## Hordeum vulgare A0A287GRJ4 (Uncharacterized protein)

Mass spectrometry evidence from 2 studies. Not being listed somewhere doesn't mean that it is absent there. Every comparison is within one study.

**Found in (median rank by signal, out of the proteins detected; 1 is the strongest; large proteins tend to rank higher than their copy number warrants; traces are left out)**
  root tip — rank 700 of 3900 (1 study)
  root — rank 810 of 1900 (1 study)

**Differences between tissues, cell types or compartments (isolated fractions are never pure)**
  Hordeum vulgare; shoot vs root, untreated: quantified only in root control (n=3)